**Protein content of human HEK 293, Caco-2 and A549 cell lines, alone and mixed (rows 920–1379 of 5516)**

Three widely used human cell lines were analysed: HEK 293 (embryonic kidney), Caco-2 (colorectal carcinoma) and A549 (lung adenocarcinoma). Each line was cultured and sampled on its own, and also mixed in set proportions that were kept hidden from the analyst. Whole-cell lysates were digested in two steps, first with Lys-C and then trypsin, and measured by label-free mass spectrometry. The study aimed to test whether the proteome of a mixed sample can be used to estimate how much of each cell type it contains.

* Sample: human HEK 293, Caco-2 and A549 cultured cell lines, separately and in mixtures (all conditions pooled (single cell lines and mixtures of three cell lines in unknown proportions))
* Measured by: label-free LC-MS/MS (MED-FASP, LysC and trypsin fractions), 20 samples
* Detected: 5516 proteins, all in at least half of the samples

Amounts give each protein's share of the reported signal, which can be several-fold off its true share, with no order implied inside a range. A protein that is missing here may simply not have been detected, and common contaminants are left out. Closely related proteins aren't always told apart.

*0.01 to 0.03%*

* AAAS
* ABCC1
* ABCF1
* ABRACL
* ACADM
* ACBD3
* ACIN1
* ACO1
* ACOT1/ACOT2
* ACOT9
* ACP1
* ACTR1A
* ADAR
* ADD1
* ADRM1
* ADSL
* ADSS2
* AGK
* AHNAK2
* AKR7A2
* ALDH1B1
* ALDH6A1
* ALDH9A1
* ALDOC
* AP1M1
* AP2A2
* AP2M1
* AP3B1
* AP3D1
* API5
* ARHGAP1
* ARL1
* ASCC3
* ASNS
* ATL3
* ATP5F1E/ATP5F1EP2
* ATP6V1B2
* ATRIP
* ATXN10
* AUP1
* BANF1
* BAX
* BAZ1B
* BCAT2
* BID
* BIRC6
* BLVRA
* BOP1
* BRI3BP
* BTF3
* BZW2
* CAPZA1
* CAST
* CAT
* CBX3
* CBX5
* CCAR1
* CCDC47
* CCDC6
* CDC27
* CDC42
* CDC5L
* CDIPT
* CDK2
* CELF1
* CELSR1
* CES1
* CGN
* CHCHD3
* CHMP2A
* CHMP4B
* CIAPIN1
* CLIC4
* CLINT1
* CLUH
* CNP
* COA3
* COG7
* COLGALT1
* COMT
* COPG2
* COPS2
* COPS4
* CORO1B
* COX5B
* COX6C
* CPD
* CPLX2
* CPSF1
* CRIP1
* CRK
* CRYZ
* CSDE1
* CSNK2A1/CSNK2A3
* CSNK2B
* CSRP1
* CSTB
* CTBP2
* CTNNB1
* CTNNBL1
* CUL3
* CYC1
* CYP51A1
* DAZAP1
* DCTPP1
* DCXR
* DDX19B
* DDX27
* DDX39A
* DDX42
* DDX47
* DECR1
* DHX36
* DLST
* DNAJA1
* DNAJA2
* DNAJB1
* DNM1
* DNMT1
* DPYSL3
* DYNC1I2
* EBP
* EDF1
* EHD2
* EHHADH
* EIF1AX
* EIF2AK2
* EIF3D
* EIF3G
* EIF3J
* ELAC2
* ELOC
* ERH
* ERLIN1
* ERMP1
* ESD
* EWSR1
* FADS2
* FAM120A
* FAM98B
* FANCI
* FBLL1
* FDXR
* FKBP1A
* FLII
* FLOT1
* FMC1/LUC7L2
* FTSJ3
* FUS
* FXR1
* GALK1
* GATD3
* GBF1
* GDI1
* GEMIN4
* GFM1
* GGH
* GHITM
* GLA
* GLOD4
* GNA11
* GNAI2
* GNL3
* GNPAT
* GNPDA1
* GOLGB1
* GPS1
* GRHPR
* GSS
* H1-0
* H1-3
* H1-4
* H2AX/H2AC1
* HADH
* HAT1
* HCFC1
* HDAC1
* HDHD5
* HEXA
* HEXB
* HIBCH
* HKDC1
* HLA-A
* HM13
* HMGN2
* HPDL
* HSDL2
* HSPA4L
* IDH2
* IDH3B
* INF2
* IQGAP2
* IRGQ
* ISOC1
* IST1
* ISYNA1
* ITGAV
* KCTD12
* KDM1A
* KIF11
* KIFC1
* KLC1
* LAMC1
* LAMP1
* LAP3
* LARP1
* LAS1L
* LDAH
* LIMA1
* LMAN2
* LPCAT3
* LRBA
* LRPAP1
* LSM2
* M0R2C6 – serine--tRNA ligase
* MAGOH
* MAPK1
* MBOAT7
* MCCC2
* MCTS1
* MCU
* MIPEP
* MLEC
* MOB1A/MOB1B
* MOV10
* MRPL1
* MRPL17
* MRPL23
* MRPL39
* MRPL50
* MRPS2
* MRPS27
* MRPS34
* MRRF
* MRTO4
* MTHFD2
* MTREX
* MVD
* MVP
* MYADM
* MYO6
* NAA10
* NAXE
* NCAPG
* NCLN
* NCSTN
* NDUFA13
* NDUFA5
* NDUFS2
* NDUFV1
* NHERF1
* NIP7
* NIT2
* NLN
* NLRP2
* NME1
* NNMT
* NOC3L
* NOC4L
* NOLC1
* NPLOC4
* NT5DC2
* NUDCD1
* NUDT21
* NUDT5
* NUP107
* NUP133
* NUP160
* NUP188
* NUP62
* NUP85
* NUTF2
* OAS3
* OGDH
* P4HA1
* PABPN1
* PAFAH1B1
* PAFAH1B2
* PAIP1
* PCK2
* PDE4D
* PDHB
* PDS5A
* PES1
* PGM1
* PGM3
* PGRMC1
* PGRMC2
* PICALM
* PITRM1
* PKP2
* PLD3
* PLIN3
* PLOD1
* PLS1
* PMPCA
* PNN
* PNPO
* POLD1
* POLDIP2
* POLR2A
* PON2
* PPA2
* PPAT
* PPID
* PPME1
* PPP1CB
* PPP2R2A
* PPP6C
* PPP6R3
* PRKAR2A
* PRRC1
* PRRC2C
* PSIP1
* PSMB1
* PSMB3
* PSMB6
* PSMB7
* PSMC1
* PSMD14
* PSMD7
* PSMD8
* PSPC1
* PSPH
* PTCD1
* PTCD3
* QPRT
* RAB18
* RAB1B
* RANBP1
* RANGAP1
* RBM14
* RBM25
* RBM39
* RBM4
* RCC1
* RCN2
* REEP5
* RER1
* RFC5
* RNF20
* ROCK2
* ROMO1
* RPA2
* RPL30
* RPL38
* RPS6KA3
* RRP1
* RSU1
* RTN1
* RTN3
* RTRAF
* S100A13
* SAMM50
* SARNP
* SART3
* SCARB2
* SCD
* SCFD1
* SCP2
* SEC22B
* SEC23IP
* SEC24C
* SEPTIN11
* SERPINB1
* SF1
* SHMT1
* SKP1
* SLC12A2
* SLC27A2
* SLK
* SMAP
* SMARCA4
* SMARCC2
* SMS
* SMU1
* SNRNP40
* SNRPD1
* SNU13
* SNX2
* SOD2
* SON
* SPAG9
* SPCS2
* SQOR
* SRC
* SRP54
* SRPK1
* SRPRA
* SRSF10
* SRSF6
* SSR1
* STMN1
* STOM
* STRBP
* STT3B
* STUB1
* SUCLG1
* SUCLG2
* SUMO2
* SUPT6H
* SYMPK
* SYNGR2
* TAGLN
* TARS2
* TBCB
* TBCD
* TBCE
* TBRG4
* TELO2
* TFAM
* TGFB1
* THEM6
* THOC2
* THRAP3
* TIMM44
* TIMM50
* TKFC
* TMED10
* TMED9
* TMEM214
* TMEM33
* TMOD3
* TMX1
* TNPO3
* TOMM22
* TOMM40
* TOMM5
* TOMM7
* TOP2B
* TPD52
* TPP2
* TRIM25
* TRIM4
* TRMT10C
* TRMT112
* TSNAX
* TUBA1A/TUBA3E
* TUBB6
* TWF1
* TWF2
* TXNL1
* UBE2M
* UBE2V1
* UBXN1
* UBXN4
* UMPS
* UTRN
* VAPB
* VPS29
* WARS1
* WDR18
* WDR3
* WDR36
* WDR43
* XPNPEP1
* XRN2
* ZC3H15
* ZC3HAV1
* ZMPSTE24